**Bos taurus MAP kinase-activated protein kinase 3 (MAPKAPK3) [Q3SYZ2]**

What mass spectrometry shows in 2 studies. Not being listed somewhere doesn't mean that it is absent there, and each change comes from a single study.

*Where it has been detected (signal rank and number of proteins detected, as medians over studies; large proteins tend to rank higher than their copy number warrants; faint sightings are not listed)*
* myoblasts  #1500 of 4800 (1 study)
* granulosa cells  #2000 of 4100 (1 study)

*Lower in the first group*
* conventional differentiation medium vs undifferentiated myoblasts in myoblast medium — primary bovine myoblast lines derived from skeletal muscle and expanded in culture — 1.8× (n=2)